CIP1 – Cip1p, Candida albicans

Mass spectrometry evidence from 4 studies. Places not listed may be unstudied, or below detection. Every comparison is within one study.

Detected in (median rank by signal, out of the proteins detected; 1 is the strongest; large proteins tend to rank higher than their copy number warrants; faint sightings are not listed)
• cultured cells | rank 1100 of 3400 (2 studies, 780 to 1500)
• bone marrow-derived macrophages (Mus musculus with Candida albicans) | rank 2000 of 9300 (1 study)

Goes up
• Lee medium vs YNB minimal medium [Candida albicans SC5314 cells]: 13-fold (n=4)
• gid4 deletion vs wild type, before copper stress [Candida albicans cells]: 1.8-fold (n=3)
• gid4 deletion vs wild type, 15 min copper stress [Candida albicans cells]: 1.8-fold (n=3)

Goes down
• Spider medium vs YNB minimal medium [Candida albicans SC5314 cells]: 1.7-fold (n=4)